## N-Methylvaline

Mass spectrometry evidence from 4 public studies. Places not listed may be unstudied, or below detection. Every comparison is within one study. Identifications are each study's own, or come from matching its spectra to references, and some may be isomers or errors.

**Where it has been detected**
jejunum lumen (Homo sapiens) — 1 study
blood serum (Mus musculus) — 1 study
heart (Mus musculus) — 1 study

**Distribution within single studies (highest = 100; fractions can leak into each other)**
Mus musculus: hypothalamus 100, midbrain 99, pons 97, thalamus 79, down to olfactory bulb 48